== Tandem C2 domains nuclear protein isoform 1 (TC2N) in Sus scrofa ==

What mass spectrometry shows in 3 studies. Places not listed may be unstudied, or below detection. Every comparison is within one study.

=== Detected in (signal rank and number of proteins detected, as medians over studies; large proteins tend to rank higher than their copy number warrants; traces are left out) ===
- stomach pylorus; #980 of 3000 (1 study)
- stomach fundus; #920 of 2400 (1 study)
- distal colon; #2200 of 3200 (1 study)
- pancreas; #3800 of 6500 (2 studies, 3400 to 4300)